**M-phase phosphoprotein 6 (MPHOSPH6) in Homo sapiens (entries 1 to 191 of 382)**

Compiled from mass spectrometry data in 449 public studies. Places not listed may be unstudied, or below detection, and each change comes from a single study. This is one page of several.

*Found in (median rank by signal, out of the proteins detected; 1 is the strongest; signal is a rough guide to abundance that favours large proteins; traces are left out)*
iPSC-derived dopaminergic neurons	rank 980 of 8800 (1 study)
DKFZ-BT66 cells	rank 1300 of 5700 (1 study)
DKFZ-BT40 cells	rank 1300 of 5600 (1 study)
TIG-3 cells	rank 1500 of 6700 (1 study)
MUTZ-3 cells	rank 1300 of 4200 (1 study)
NCI-H2030 cells	rank 1700 of 6200 (1 study)
cancer cell lines	rank 1900 of 6900 (2 studies, 1100 to 2700)
VL-17A cells	rank 1800 of 6100 (1 study)
iPSC-derived cardiomyocytes	rank 2300 of 8600 (2 studies, 1500 to 3000)
SEM cells	rank 2200 of 8100 (1 study)
Merkel cell carcinoma xenograft tumor (Homo sapiens with Mus musculus)	rank 2600 of 11000 (1 study)
AMO-1 cells	rank 1900 of 5300 (1 study)
MelJuSo cells	rank 2100 of 6700 (1 study)
MEL202 R625G-DEG cells	rank 2300 of 7900 (1 study)
embryoid bodies	rank 2400 of 7200 (1 study)
HMC3 cells	rank 2500 of 8100 (2 studies, 1700 to 3300)
SNU-423 cells	rank 2300 of 6600 (1 study)
RPMI-8226 cells	rank 2200 of 6200 (2 studies)
BeWo b30 cells	rank 1800 of 4000 (1 study)
LNCaP AI cells	rank 2400 of 6700 (1 study)
colon cancer cells	rank 2300 of 6100 (1 study)
BLM cells	rank 2500 of 7700 (1 study)
SK-MEL-147 cells	rank 2600 of 8000 (1 study)
lymphoma cell lines	rank 2800 of 9100 (1 study)
QBI-293 cells	rank 2500 of 7000 (1 study)
HaCaT cells (Homo sapiens with Human alphaherpesvirus 1)	rank 2200 of 5800 (1 study)
HL-60 cells	rank 2300 of 5700 (3 studies, 1900 to 3900)
OV231 cells	rank 2500 of 7200 (1 study)
Mast97 cells	rank 2800 of 8700 (1 study)
A431 cells	rank 2700 of 8000 (2 studies, 1900 to 3400)
Hep3B2.1-7 cells	rank 2500 of 6600 (1 study)
mammary xenograft tumor (Homo sapiens with Mus musculus)	rank 2800 of 8100 (1 study)
Huh7 cells (Homo sapiens with Severe acute respiratory syndrome coronavirus 2)	rank 2700 of 7600 (1 study)
CD4+ T cells	rank 2700 of 7700 (1 study)
EBC-1 cells	rank 2200 of 5000 (2 studies, 1300 to 3100)
KMS-34 cells	rank 2100 of 4700 (1 study)
NCI-H292 cells	rank 2400 of 6000 (1 study)
OV81.2 cells	rank 2700 of 7200 (1 study)
RKO cells	rank 2700 of 7000 (5 studies, 2300 to 3900)
HT-1080 cells	rank 2600 of 6600 (4 studies, 2300 to 3500)
fibroblasts (Homo sapiens with Human betaherpesvirus 5)	rank 2700 of 6900 (1 study)
H460 cells	rank 1800 of 3000 (1 study)
Huh7 cells (Homo sapiens with SARS coronavirus)	rank 2600 of 6500 (1 study)
293T cells (Homo sapiens with Severe acute respiratory syndrome coronavirus 2)	rank 2800 of 7600 (1 study)
fibroblasts	rank 2800 of 7200 (2 studies, 2200 to 3400)
neural progenitor cells	rank 2800 of 7300 (3 studies, 2600 to 4600)
osteosarcoma cells	rank 2800 of 7100 (1 study)
GP2d cells	rank 2600 of 6200 (1 study)
MAST109 cells	rank 3100 of 8700 (1 study)
Flp-In 293 cells	rank 2900 of 7700 (1 study)
293T cells	rank 2900 of 7600 (1 study)
AGS cells	rank 2400 of 5300 (3 studies, 2300 to 4600)
mobilized peripheral blood CD34+ cells	rank 3100 of 8300 (1 study)
U937 cells	rank 2800 of 6800 (2 studies, 2500 to 3100)
SNU-C5 cells (Homo sapiens with Escherichia coli)	rank 3300 of 9100 (1 study)
A549-ACE2 cells	rank 2600 of 5700 (2 studies, 1800 to 3400)
A549-ACE2 cells (Homo sapiens with Severe acute respiratory syndrome coronavirus 2)	rank 2600 of 5700 (2 studies, 1800 to 3400)
OPM-2 cells	rank 3100 of 8100 (1 study)
KM12L4a cells	rank 2600 of 5600 (1 study)
MM.1S cells	rank 2800 of 6200 (4 studies, 2400 to 4200)
HEK293T cells	rank 2700 of 5800 (28 studies, middle half 2200 to 3100)
A549 cells (Homo sapiens with Simian adenovirus Y25 with Severe acute respiratory syndrome coronavirus 2)	rank 2800 of 6400 (1 study)
prostate cancer cells	rank 3200 of 8400 (2 studies, 2600 to 3900)
HEK293 cells	rank 3000 of 7100 (30 studies, middle half 2500 to 3800)
SW620 cells	rank 2900 of 6800 (3 studies, 2900 to 3700)
leukemic stem/progenitor cells	rank 3200 of 7800 (1 study)
giant cell tumor of bone cells	rank 3000 of 7000 (1 study)
OVCAR-8 cells	rank 2900 of 6300 (2 studies, 2800 to 2900)
embryonic stem cells	rank 3200 of 8100 (4 studies, 1700 to 4700)
HEK293T cells (Homo sapiens with Severe acute respiratory syndrome coronavirus 2)	rank 2600 of 5200 (1 study)
LP-1 cells	rank 3300 of 8100 (1 study)
A549 cells (Homo sapiens with Severe acute respiratory syndrome coronavirus 2)	rank 2700 of 5500 (2 studies, 2300 to 3000)
SW480 cells	rank 3100 of 7400 (6 studies, 2000 to 4100)
HCT-15 cells	rank 2800 of 5900 (2 studies, 1900 to 3700)
MDA-MB-231 cells	rank 2700 of 5700 (17 studies, middle half 2500 to 2800)
A549 cells	rank 3100 of 7100 (16 studies, middle half 2900 to 4200)
Hs 578T cells	rank 2800 of 5800 (1 study)
K562 cells	rank 3000 of 6900 (16 studies, middle half 2500 to 3700)
stem cell-derived cerebral organoids	rank 2700 of 5600 (1 study)
A549 cells (Homo sapiens with Influenza A virus)	rank 3400 of 8600 (3 studies, 1600 to 4300)
Huh7 cells (Homo sapiens with MERS coronavirus)	rank 3000 of 6900 (1 study)
SNU-C5 cells	rank 3300 of 8000 (1 study)
imBMEP-A cells	rank 2200 of 3500 (1 study)
SH-SY5Y cells	rank 3200 of 7500 (12 studies, middle half 2300 to 4200)
SK-BR-3 cells	rank 2800 of 5700 (2 studies, 1800 to 3700)
RC-K8 cells	rank 3300 of 7800 (1 study)
blastocyst	rank 2800 of 5800 (1 study)
hESC-derived organoids	rank 3200 of 7200 (1 study)
bone marrow mesenchymal stem cells	rank 3100 of 7100 (1 study)
luminal progenitor cells	rank 2900 of 5800 (1 study)
KCNR cells	rank 3500 of 8700 (1 study)
T-ALL cells	rank 3200 of 7500 (1 study)
OE33 cells	rank 2500 of 4600 (2 studies, 2300 to 2800)
telencephalic organoids	rank 2900 of 5900 (1 study)
HAP1 cells	rank 3200 of 7100 (10 studies, middle half 3000 to 3600)
A549 cells (Homo sapiens with Human adenovirus C serotype 5)	rank 2800 of 5600 (1 study)
HD-MB03 cells	rank 2500 of 4300 (2 studies, 2300 to 2700)
KM12SM cells	rank 3100 of 6700 (1 study)
U1 cells (Homo sapiens with Human immunodeficiency virus 1)	rank 3100 of 6400 (1 study)
Huh7 cells	rank 3300 of 7600 (7 studies, 1800 to 4700)
MCF10A cells	rank 3300 of 7200 (5 studies, 2000 to 5400)
PANC-1 cells	rank 3400 of 7800 (3 studies, 3400 to 3600)
JeKo-1 cells	rank 2900 of 5500 (1 study)
T-REx-293 cells	rank 3300 of 7100 (2 studies, 3100 to 3500)
cancer-associated fibroblasts	rank 3100 of 6400 (1 study)
LNCaP cells	rank 3200 of 6400 (2 studies, 2900 to 3400)
colon organoids	rank 3400 of 7500 (1 study)
U2OS cells	rank 3300 of 7000 (10 studies, middle half 2600 to 4300)
OCI-AML3 cells	rank 2600 of 4300 (1 study)
22Rv1 cells	rank 3300 of 6700 (3 studies, 2300 to 3600)
OCI-AML2 cells	rank 2900 of 5200 (2 studies, 2000 to 3700)
induced pluripotent stem cells	rank 3500 of 7800 (11 studies, middle half 2800 to 4200)
KM12C cells	rank 3300 of 6800 (1 study)
ABC-1 cells	rank 2300 of 3300 (1 study)
HFFF-TERT fibroblasts (Homo sapiens with Vaccinia virus)	rank 3300 of 6900 (2 studies, 2800 to 3800)
HT-29 cells	rank 3600 of 8300 (4 studies, 2700 to 5600)
MFM223 and MDA-MB-231 cells	rank 3300 of 6900 (1 study)
MCF-7 cells	rank 3400 of 7400 (13 studies, middle half 3000 to 3700)
HFFF-TERT fibroblasts	rank 3300 of 6900 (2 studies, 2900 to 3700)
pancreatic cancer cell lines	rank 2400 of 3500 (1 study)
OKF6/TERT1 cells	rank 2600 of 4100 (1 study)
A375 cells	rank 3100 of 6200 (10 studies, middle half 2800 to 3300)
QH cells	rank 2400 of 3500 (1 study)
mesenchymal stem cells	rank 3300 of 6900 (2 studies, 1900 to 4700)
MEG-01 cells	rank 3500 of 7400 (1 study)
SK-N-BE(2)-C cells	rank 2800 of 4700 (1 study)
NLF cells	rank 2400 of 3600 (1 study)
NBL-S cells	rank 2500 of 3900 (1 study)
LUHMES cells	rank 2800 of 4700 (2 studies, 1800 to 3800)
RH36 cells	rank 2600 of 4300 (1 study)
MOLT-4 cells	rank 3200 of 6100 (1 study)
T cells	rank 2500 of 3700 (1 study)
MIA PaCa-2 cells	rank 3300 of 6400 (6 studies, 2900 to 3700)
double-positive cells	rank 3100 of 5800 (1 study)
A2780 cells	rank 3600 of 7600 (2 studies, 3100 to 4100)
HCT116 cells	rank 3400 of 6700 (19 studies, middle half 2700 to 3600)
BT-20 cells	rank 3700 of 8100 (1 study)
A375R cells	rank 3100 of 5600 (1 study)
neurons	rank 3100 of 5800 (1 study)
SW480 and SW620 cells	rank 2500 of 3700 (1 study)
Panc 10.05 cells	rank 3100 of 5500 (1 study)
SW1990 cells	rank 3500 of 7000 (1 study)
THP-1 cells	rank 3300 of 6300 (4 studies, 2600 to 4000)
ARPE-19 cells	rank 3400 of 6600 (2 studies, 3100 to 3700)
NALM-6 cells	rank 3800 of 8100 (1 study)
pancreatic cancer cells	rank 3600 of 7000 (2 studies, 2800 to 4300)
cervical squamous cell carcinoma cells	rank 3400 of 6300 (1 study)
NCI-H1975 cells	rank 3800 of 7900 (1 study)
Caco-2 cells	rank 3600 of 7100 (2 studies, 3200 to 4000)
DLD-1 cells	rank 4100 of 8900 (3 studies, 1900 to 5000)
A-498 cells	rank 3700 of 7400 (1 study)
HEK293 Flp-In cells	rank 4000 of 8400 (1 study)
trophectoderm-like cells	rank 4000 of 8600 (1 study)
PC-3 cells	rank 3700 of 7200 (2 studies, 3100 to 4200)
SK-N-SH cells (Homo sapiens with Severe acute respiratory syndrome coronavirus 2)	rank 2900 of 4600 (1 study)
SK-MEL-2 cells	rank 3500 of 6600 (1 study)
HMy2.C1R cells	rank 3800 of 7700 (1 study)
VCaP cells	rank 3700 of 7100 (1 study)
A549 cells (Homo sapiens with Influenza B virus)	rank 3200 of 5300 (1 study)
CD4+CCR6+ T cells	rank 3100 of 5000 (1 study)
OCI-Ly1 cells	rank 3900 of 7900 (1 study)
BE(2)-C cells	rank 3800 of 7400 (1 study)
NT2-D1 cells	rank 3000 of 4800 (1 study)
KM12 cells	rank 3200 of 5500 (2 studies, 2600 to 3900)
cultured breast cell line	rank 3700 of 6900 (1 study)
WM239A cells	rank 3700 of 7200 (1 study)
H441 cells	rank 3200 of 5400 (2 studies, 1300 to 5200)
HUVEC-CS cells	rank 3400 of 5900 (1 study)
SK-N-BE(2) cells (Homo sapiens with Human alphaherpesvirus 3)	rank 3300 of 5600 (1 study)
MD55A3 cells	rank 3900 of 7700 (1 study)
HepG2 cells	rank 4000 of 7800 (12 studies, middle half 3400 to 4500)
BT-549 cells	rank 3800 of 7200 (2 studies, 3000 to 4700)
SUM159PT cells	rank 3500 of 6000 (4 studies, 2900 to 3900)
Huh7 xenograft tumor (Homo sapiens with Mus musculus)	rank 3000 of 4400 (1 study)
skin	rank 3300 of 5200 (1 study)
MDA-MB-231-LM2 cells	rank 3400 of 5600 (1 study)
peripheral blood mononuclear cells	rank 3600 of 6500 (2 studies, 3500 to 3800)
umbilical vein endothelial cells	rank 3700 of 6500 (1 study)
Ishikawa cells	rank 3800 of 6800 (1 study)
1BR3-hTERT cells	rank 3900 of 7400 (1 study)
SKM-1 cells	rank 3500 of 6000 (1 study)
THP-1 macrophages (Homo sapiens with Vaccinia virus)	rank 3900 of 7200 (1 study)
valve interstitial cells	rank 4000 of 7600 (1 study)
JJN-3 cells	rank 4200 of 8400 (1 study)
THP-1 macrophages	rank 3900 of 7100 (1 study)
HPNE cells	rank 3200 of 4900 (1 study)
osteoblasts	rank 3900 of 7100 (1 study)
lung	rank 4600 of 9800 (2 studies, 4100 to 5100)
induced neurons	rank 4100 of 7600 (3 studies, 1400 to 5600)
HEL cells	rank 3400 of 5500 (1 study)
SIG-M5 cells	rank 3600 of 5800 (1 study)